== Gbgt1 (Globoside alpha-1,3-N-acetylgalactosaminyltransferase 1), Mus musculus ==

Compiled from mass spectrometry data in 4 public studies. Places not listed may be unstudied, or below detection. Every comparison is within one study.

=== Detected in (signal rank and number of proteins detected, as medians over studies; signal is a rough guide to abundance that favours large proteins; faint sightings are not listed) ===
splenic red pulp macrophages | rank 2700 of 6400 (1 study)
spinal cord macrophages | rank 4800 of 8400 (1 study)
cultured microglia | rank 4900 of 7000 (1 study)

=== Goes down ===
membrane fraction of bone marrow cells from INR leukemic mice cultured ex vivo | methyl beta-cyclodextrin (24 h) vs vehicle | 1.5x (n=3)